Title: Mus musculus Ifi30 (Gamma-interferon-inducible lysosomal thiol reductase)

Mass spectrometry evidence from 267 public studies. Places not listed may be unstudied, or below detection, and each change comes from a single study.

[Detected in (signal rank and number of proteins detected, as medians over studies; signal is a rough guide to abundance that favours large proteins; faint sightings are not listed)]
splenic red pulp macrophages: #250 of 6400 (1 study)
3T3-L1 adipocytes: #200 of 3000 (1 study)
MIN6 cells: #490 of 8300 (1 study)
intestine: #580 of 7800 (2 studies, 230 to 940)
intestinal epithelial cells: #570 of 7300 (1 study)
bronchoalveolar lavage fluid: #350 of 1900 (2 studies, 220 to 480)
osteoclasts: #490 of 3400 (1 study)
small intestine: #710 of 6900 (1 study)
urine: #220 of 640 (3 studies, 180 to 650)
gonadal white adipocytes: #780 of 7600 (1 study)
liver-recruited macrophages: #670 of 4600 (1 study)
MutuDC cells: #810 of 6400 (1 study)
stomach: #930 of 8000 (2 studies, 770 to 1100)
bone marrow-derived dendritic cells: #560 of 2900 (2 studies, 160 to 960)
peritoneal exudate cells: #740 of 4700 (1 study)
spleen: #820 of 5700 (12 studies, middle half 670 to 2300)
cerebrospinal fluid: #480 of 1900 (5 studies, 430 to 820)
preosteoclasts: #840 of 5600 (1 study)
AML cells: #850 of 5600 (1 study)
γδT17 cells: #920 of 6100 (1 study)
peritoneal macrophages: #980 of 6800 (1 study)
spinal cord macrophages: #1100 of 8400 (1 study)
bone marrow inflammatory monocytes: #1000 of 6700 (1 study)
jejunum: #920 of 5400 (3 studies, 790 to 1000)
podocytes: #1100 of 7400 (1 study)
bone marrow monocytes: #840 of 4100 (1 study)
tear fluid: #560 of 1300 (2 studies, 510 to 600)
blood plasma: #510 of 1100 (3 studies, 340 to 740)
hepatoma cells: #1600 of 8600 (1 study)
marginal zone B cells: #1200 of 4900 (1 study)
splenic marginal zone B cells: #1200 of 4900 (1 study)
Hepa 1-6 cells: #1100 of 4500 (1 study)
mini-oocytes: #1400 of 6000 (1 study)
lung neutrophils: #1100 of 3800 (1 study)
RAW264.7 cells: #1300 of 5100 (4 studies, 600 to 1900)
BV-2 cells: #1800 of 7100 (2 studies, 930 to 2600)
renal proximal tubule cells: #960 of 2000 (1 study)
saliva: #1100 of 2700 (1 study)
alveolar macrophages: #1400 of 4000 (1 study)
lung: #1800 of 6300 (11 studies, middle half 1500 to 2100)
macrophages: #1600 of 5500 (2 studies, 960 to 2300)
colon epithelium (Mus musculus with Citrobacter rodentium): #1800 of 6300 (1 study)
J774A.1 cells: #1800 of 5900 (1 study)
bone marrow-derived dendritic cells (Mus musculus with Murine coronavirus): #1200 of 2600 (1 study)
pluripotent stem cells: #2000 of 7000 (1 study)
immortalized bone marrow-derived macrophages: #1700 of 5100 (3 studies, 710 to 2700)
T cells: #2100 of 7400 (1 study)
small intestine epithelium: #1700 of 4200 (2 studies, 670 to 2700)
colon: #1500 of 3300 (6 studies, 640 to 2100)
femur: #1600 of 3700 (2 studies, 550 to 2600)
thymus: #2300 of 7900 (2 studies, 1300 to 3300)
bone marrow-derived macrophages: #1800 of 4800 (10 studies, middle half 1200 to 2400)
skeletal muscle: #2300 of 7500 (2 studies, 2200 to 2400)
B cells: #2100 of 6000 (3 studies, 1400 to 4900)
skin fibroblasts: #2000 of 5400 (1 study)
mast cells: #2200 of 6600 (1 study)
IMG microglial cells: #2500 of 7700 (2 studies, 1200 to 3700)
activated B cells: #2500 of 7800 (2 studies, 850 to 4100)
prostate: #1600 of 3100 (2 studies, 1300 to 1900)
epididymal white adipose tissue: #2300 of 6200 (3 studies, 1700 to 3400)
spleen T cells: #1700 of 3300 (1 study)
peritoneal mast cells: #2000 of 4700 (1 study)
cardiac outflow tract: #2300 of 6200 (1 study)
subcutaneous white adipose tissue: #2500 of 6900 (2 studies, 2300 to 2700)
CD4+ T cells: #2500 of 7100 (7 studies, 1100 to 4900)
CD8+ T cells: #2600 of 7100 (6 studies, 1200 to 3700)
ileum: #2400 of 6100 (1 study)
pelvis: #2500 of 6100 (1 study)
colon epithelial cells: #2700 of 6800 (3 studies, 2000 to 3700)
cecum: #2100 of 4200 (1 study)
pancreatic ductal adenocarcinoma xenograft (Homo sapiens with Mus musculus): #1700 of 2800 (1 study)
liver endothelial cells: #2100 of 4100 (1 study)
forearm bone: #2600 of 6400 (1 study)
embryonic stem cells: #2400 of 5300 (7 studies, 1500 to 4700)
cytotoxic T cells: #2700 of 6600 (5 studies, 2200 to 3500)
distal colon: #2600 of 6000 (1 study)
sciatic nerve: #2200 of 3900 (2 studies, 2100 to 2200)
lung tumor: #2600 of 5500 (1 study)
kidney: #2600 of 5900 (10 studies, middle half 2500 to 3600)
bone marrow: #1800 of 2600 (3 studies, 1700 to 2100)
intestinal organoids: #2300 of 4600 (3 studies, 610 to 2700)
T-cell blasts: #2300 of 4100 (1 study)
NIH-3T3 cells: #2100 of 3400 (2 studies, 1500 to 2600)
spleen B cells: #2800 of 5900 (2 studies, 1200 to 4400)
synovial fluid cells: #2000 of 3100 (1 study)
cortical thymic epithelial cells: #2000 of 2900 (1 study)
Th2 cells: #3100 of 7200 (2 studies, 1500 to 4800)
hepatocytes: #2700 of 5300 (2 studies, 2300 to 3100)
calvaria: #2500 of 4600 (1 study)
pericytes: #2700 of 5000 (1 study)
blastocyst: #2500 of 4200 (1 study)
liver: #3000 of 5800 (30 studies, middle half 2300 to 3500)
ovary: #3200 of 6900 (2 studies, 2900 to 3600)
lung adenocarcinoma cells: #2900 of 5500 (1 study)
pancreatic islets: #3300 of 7200 (4 studies, 1900 to 4700)
Paneth cells: #2700 of 4600 (1 study)
mIMCD-3 cells: #2700 of 4700 (1 study)
embryonic fibroblasts: #3300 of 6700 (12 studies, middle half 2400 to 4300)
activated splenocytes: #2900 of 5000 (1 study)
gastric epithelial cells: #2800 of 4400 (1 study)
sublingual gland: #2600 of 3900 (1 study)
submandibular gland: #2700 of 3900 (1 study)
sperm: #2800 of 4200 (3 studies, 1600 to 3100)
proximal colon: #3400 of 5900 (1 study)
visceral adipose tissue: #4100 of 8700 (1 study)
pancreas: #3800 of 7400 (2 studies, 3200 to 4400)
microglia: #3600 of 6700 (4 studies, 1600 to 4600)
bone marrow pro/pre-B cells: #2900 of 4200 (1 study)
Paneth cells (Mus musculus with Salmonella enterica): #3000 of 4600 (1 study)
kidney medullary cells: #2900 of 4200 (1 study)
calvarial osteoblasts: #3100 of 4800 (1 study)
embryo: #3400 of 5700 (1 study)
liver sinusoidal endothelial cells: #3700 of 6500 (1 study)
fibroblasts: #3800 of 6400 (2 studies, 3300 to 4200)
pancreatic cancer cells: #4000 of 7100 (1 study)
pancreatic cancer organoids: #3400 of 5100 (1 study)
testis: #4400 of 8400 (3 studies, 3400 to 4600)
small cell lung cancer cells: #3700 of 5700 (1 study)
iKras PDAC cells: #3600 of 5100 (1 study)
subcutaneous adipose tissue: #3900 of 6200 (2 studies, 2500 to 5300)
heart: #3700 of 5400 (2 studies, 2500 to 4900)
brown adipose tissue: #4700 of 7900 (1 study)
CGR8 cells: #4100 of 6000 (1 study)
posterior presomitic mesoderm: #5000 of 7800 (1 study)
spermatocytes: #4800 of 7000 (1 study)
anterior presomitic mesoderm: #5300 of 7800 (1 study)
glomeruli: #6600 of 9700 (1 study)

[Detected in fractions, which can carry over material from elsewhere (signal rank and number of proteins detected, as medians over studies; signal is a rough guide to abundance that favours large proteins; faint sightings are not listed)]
MC38 cells, culture medium: #38 of 1800 (1 study)
splenic dendritic cells, intracellular compartment: #61 of 1500 (1 study)
8661 pancreatic cancer cells, culture medium: #100 of 2600 (1 study)
9091 pancreatic cancer cells, culture medium: #180 of 2700 (1 study)
gonadal white adipocytes, culture medium: #380 of 6900 (1 study)
cancer-associated fibroblasts, culture medium: #340 of 3400 (1 study)
dermal fibroblasts, culture medium: #130 of 440 (1 study)
RAW264.7 cells, extracellular vesicles: #220 of 930 (1 study)
embryonic fibroblasts, culture medium: #430 of 2200 (2 studies, 230 to 640)
pancreatic cancer cells, culture medium: #710 of 2800 (1 study)
bone marrow, membranes: #1400 of 8500 (1 study)

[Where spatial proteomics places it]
lysosome: E14TG2a cells

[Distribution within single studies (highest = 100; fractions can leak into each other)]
lung 100, spleen 18, thymus 1
BV-2 cells 100, cultured microglia 6, microglia 1
fractions of 4T1 cells: motile vesicles 100, blebbisomes 35, 2800 g pellet 14, large extracellular vesicles 5, down to small extracellular vesicles 5

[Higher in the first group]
MYCi361 vs untreated, both activated — primary B cells from mouse lymph nodes — 1.6× (n=3)
TLR9 ligand added vs none, in wild-type B cells stimulated with anti-IgM and anti-CD40 — splenic CD23+ B cells from mice, purified and stimulated in vitro — 2.2× (n=4)
TLR9 ligand added vs none, in Rock1 knockout B cells stimulated with anti-IgM and anti-CD40 — splenic CD23+ B cells from mice, purified and stimulated in vitro — 2.2× (n=4)
anti-CD40 + IL-4 (40 h) vs naive — B cells purified from lymph nodes of adult C57BL/6 mice — 2.2× (n=3)
blastocyst vs full-grown oocyte — blastocysts from C57BL/6J female x PWK/PhJ male mice, cultured in vitro from 8-cell embryos vs full-grown oocytes of C57BL/6J female mice — quantified only in Blastocyst (n=2)
5 days after Trypanosoma brucei brucei infection vs before infection, in control Black mice — blood plasma of C57BL/6 (Black) mice — 21× (n=4)
5 days after Trypanosoma brucei brucei infection vs before infection, in haptoglobin-knockout mice — blood plasma of haptoglobin-knockout mice — 15× (n=4)
12 days after Trypanosoma brucei brucei infection vs before infection, in control Black mice — blood plasma of C57BL/6 (Black) mice — 7.7× (n=3)
12 days after Trypanosoma brucei brucei infection vs before infection, in haptoglobin-knockout mice — blood plasma of haptoglobin-knockout mice — 4.7× (n=3)
adenine-induced chronic kidney disease vs control diet, both vehicle-treated — tibial bone marrow of adult male C57BL/6JCrl mice — 1.6× (n=5)
leukemia with heterozygous mutant IL7R vs control pro/pre-B cells — sorted CD45-intermediate B220-intermediate IgM-negative pro- and pre-B cell precursors from bone marrow of mice — 17× (n=3)
germ-free vs conventional microbiota — cecum of adult female C57BL/6J mice — 2.4× (n=7)
treated vs untreated — distal colon of mice — 1.9× (n=8)
day 3 vs day 0 of reprogramming, wild-type — mouse embryonic fibroblasts and early iPSC colonies during reprogramming with Yamanaka factors — 2.5× (n=3)
Clpp knockout plus Lonp1 knockdown vs control — immortalized mouse embryonic fibroblasts — 2.4× (n=3)
Lonp1 siRNA knockdown vs non-targeting siRNA, both in Clpp knockout cells — immortalized mouse embryonic fibroblasts — 2.3× (n=3)
Dmxl1 and Dmxl2 double knockout vs control sgRNA — conditioned Opti-MEM medium (secretome) of doxycycline-induced Cas9 mouse embryonic fibroblasts — 3.9× (n=5)
Klhl13 and Dusp9 heterozygous deletion vs XX wild type — female 1.8 XX mouse embryonic stem cells — 4.4× (n=6)
AEP knockout vs wild type — kidney lysosomal fractions of mice — 2.3× (n=3)
unilateral ureteral obstruction vs sham operation — kidney of adult mice — quantified only in UUO (n=5)
CDAHFD vs regular chow — liver of mice — 1.9× (n=6)
fast food-mimicking diet vs low-fat diet, both at 22 °C for 24 weeks — liver of adult male mice — 1.6× (n=6)
Nedd4-2 conditional knockout vs control, both on vehicle food — lungs of adult mice with doxycycline-inducible Nedd4-2 deletion in lung epithelial cells and littermate controls — 2.3× (n=8)
bleomycin vs saline, in Vcan heterozygous mice — lung tissue of mice — 2.2× (n=3)
IL-4 and IL-33 vs untreated — cultured primary mouse mast cells — 1.6× (n=4)
Cln3Δex7/8 homozygous vs control, at 12 months of age — acutely isolated (CD11b MACS) microglia from mice — 1.6× (n=4)
cerulein-induced acute pancreatitis vs sham — pancreas of mice — 2.2× (n=6)
beta-cell Vps41 knockout vs floxed control — pancreatic islets of female mice — 2.9× (n=3)
old vs young — back skin of mice — 2.3× (n=4)
zygotene vs leptotene spermatocytes — sorted male germ cells from mouse testis — 3× (n=3)
4 weeks vs 1 week of age — spleen of C57BL/6J mice — 2.2× (n=10)
female vs male, in aged mice — tear fluid of C57BL/6 mice — 4.7× (n=9)

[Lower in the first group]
trametinib plus nintedanib (3 days) vs untreated — secreted proteins in concentrated culture supernatant of mouse 9091 pancreatic cancer cells — 3× (n=3)
trametinib plus nintedanib (7 days) vs untreated — secreted proteins in concentrated culture supernatant of mouse 9091 pancreatic cancer cells — 6.2× (n=3)
activated vs naive — primary B cells from mouse lymph nodes — 2.3× (n=3)
anti-IgM (40 h) vs naive — B cells purified from lymph nodes of adult C57BL/6 mice — 2.1× (n=3)
anti-IgM + IL-4 (40 h) vs naive — B cells purified from lymph nodes of adult C57BL/6 mice — 1.9× (n=3)
CD3/CD28 activation for 24 h vs non-stimulated, empty vector — primary CD4+ T cells from mice transduced with an empty vector — 2.5× (n=4)
CD3/CD28 activation for 48 h vs non-stimulated, empty vector — primary CD4+ T cells from mice transduced with an empty vector — 1.9× (n=4)
CD3/CD28 stimulation for 48 h vs not stimulated, Foxk1 knockout — CD8+ T cells from wild-type mice — 2.5× (n=4)
pexidartinib (PLX3397) microglia depletion vs untreated control — cerebrospinal fluid of 3-month-old C57BL/6J mice — 1.6× (n=9)
wild-type C. rodentium-attached cells (6 dpi) vs uninfected — EpCAM+ colonic epithelial cells sorted from distal colon of C57BL/6 mice — 1.8× (n=3)
CRM12 C. rodentium-attached cells (6 dpi) vs uninfected — EpCAM+ colonic epithelial cells sorted from distal colon of C57BL/6 mice — 1.3× (n=3)
Adam15 knockout vs wild type — serum-free conditioned medium of mouse CT26 colon carcinoma cells — 1.4× (n=3)
TCR restimulation (4 h) vs unstimulated — cytotoxic CD8+ T cells (CTL) generated in culture from P14 TCR-transgenic mouse lymphocytes — 4.5× (n=3)
Hpb infection (day 14) vs naive, in mast cell ST2 cKO mice — duodenum of adult MCPT5Cre x ST2f/f mast cell ST2 conditional knockout mice — 1.5× (n=4)
epiblast-like cells (48 h differentiation) vs naive embryonic stem cells, both wild type — epiblast-like cells differentiated for 48 h from mouse J1 embryonic stem cells vs naive mouse J1 embryonic stem cells cultured in 2i/LIF — 1.9× (n=3)
Borcs7 knockout vs vector control — Hoxb8-derived mouse macrophages — 1.5× (n=8)
LPS (24 h) vs untreated, in wild type cells — immortalized adult-derived mouse microglial (IMG) cells — 2.3× (n=3)
LPS (24 h) vs untreated, in Kdm5b knockout cells — immortalized adult-derived mouse microglial (IMG) cells — 2.6× (n=3)
Kdm5b knockout pool vs wild type, both with 50 mM ethanol for 24 h — immortalized adult-derived mouse microglial (IMG) cells — 1.7× (n=3)
Pam3CSK4 priming then transfected Kdo2-lipid A vs untreated — immortalized bone-marrow-derived macrophages from mice — 3× (n=3)
wild-type Citrobacter rodentium infection vs uninfected — intestinal epithelial cells isolated from the colon of mice — 1.4× (n=2)
Mycobacterium tuberculosis infection (MOI 5, 24 h) vs uninfected — J774.2 mouse macrophage cells — 2.5× (n=3)
DEN-induced tumor vs saline-treated liver — mitochondria isolated from liver of adult C3H/HeJ mice — 1.9× (n=8)
4 weeks vs 1 week of age — liver of C57BL/6J mice — 2× (n=10)
hepatocyte Tsc1 knockout vs wild type — livers of adult female mice after 24 h fasting — 1.3× (n=4)
pirfenidone vs vehicle in Nedd4-2 conditional knockout mice — lungs of adult mice with doxycycline-inducible Nedd4-2 deletion in lung epithelial cells and littermate controls — 1.9× (n=8)
450 mOsm/l medium vs 350 mOsm/l control, both at 37 °C — quiescent primary lung fibroblasts from mice, grown to confluence in culture — 1.8× (n=2)
bafilomycin A1 vs mock — MutuDC dendritic cell line from mouse — 2.9× (n=3)
valinomycin vs vehicle — mouse NIH-3T3 fibroblasts — 2× (n=3)
cycloheximide vs control — mouse NIH/3T3 fibroblasts — 1.7× (n=4)
postnatal day 5 vs day 2 — oocytes isolated from mouse ovaries — 2.2× (n=6)
BB94 vs DMSO — conditioned medium of cultured pancreatic cancer cells derived from KPCP mouse tumors — 1.7× (n=3)
24 h 2D culture of primary hepatocytes vs whole liver — primary hepatocytes isolated from liver of adult male C57BL/6NTac mice and 2D-cultured vs liver of adult male C57BL/6NTac mice — 4.9× (n=8)
IFN-γ and LPS (24 h) vs untreated — mouse RAW264.7 macrophage cell line — 2.1× (n=3, technical repeats)
LPS vs untreated, in ROSA control knockout cells — RAW264.7-Dox-Cas9 mouse macrophage cells with Cas9 induced by doxycycline — 1.7× (n=3)
14-week-old vs 4-week-old females — sciatic nerve of C57BL/6J mice — quantified only in female 4 wk (n=3)
early pachytene vs zygotene spermatocytes — sorted male germ cells from mouse testis — 1.6× (n=3)
early diplotene vs late pachytene spermatocytes — sorted male germ cells from mouse testis — 1.5× (n=3)
IL-1β and IL-23 (psoriatic) vs IL-7 alone (homeostatic) — in vitro-expanded IL-17-producing γδ T cells from mouse lymph nodes — 1.6× (n=12)

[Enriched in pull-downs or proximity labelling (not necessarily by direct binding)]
LysoTag lysosome IP vs mock IP, wild-type VPS35 — anti-HA pull-downs from immortalized mouse embryonic fibroblasts — 26× (n=6)
LysoTag lysosome IP vs mock IP, VPS35 D620N — anti-HA pull-downs from immortalized mouse embryonic fibroblasts — 31× (n=6)
LysoTag lysosome IP vs mock IP — anti-HA pull-downs from homozygous VPS35 D620N knock-in mouse embryonic fibroblasts — 13× (n=6)
HRP-coated bead phagosome labeling vs BSA-coated bead (no HRP) control — phagosome lumen proximity-labeling pull-downs from immortalized mouse bone marrow-derived macrophages — quantified only in HRP bead (n=3)
HRP-coated E. coli phagosome labeling vs unlabeled E. coli control — phagosome lumen proximity-labeling pull-downs from immortalized mouse bone marrow-derived macrophages — quantified only in HRP E. coli (n=3)
TMEM192-3xHA anti-HA LysoIP vs untagged background, cells without human APOE — anti-HA lysosome immunoprecipitates from mouse Neuro-2a neuroblastoma cells — 5700× (n=3)

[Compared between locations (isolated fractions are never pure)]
MoVes vs small EVs — extracellular vesicles from mouse 4T1 breast cancer cells — 22× higher (n=3)
MoVes vs large EVs — extracellular vesicles from mouse 4T1 breast cancer cells — 16× higher (n=3)
cTECs vs mTECs — Mus musculus — 1.4× lower (n=3)
distal vs proximal colon epithelium — Mus musculus — 2.2× higher (n=4)
lung vs kidney — Mus musculus — quantified only in lung (n=3)
lung vs liver, ZT10 — Mus musculus nuclear extract — 4.2× higher (n=3)
sorted mast cells vs total peritoneal exudate cells — Mus musculus — 2.1× lower (n=6)
pDC vs cDC1 — Mus musculus — 2.2× lower (n=4)
CD8+ vs CD4+ T-cell blast lysate — Mus musculus T-cell blasts — 2× lower (n=3)
thymus vs spleen — Mus musculus — 25× lower (n=3)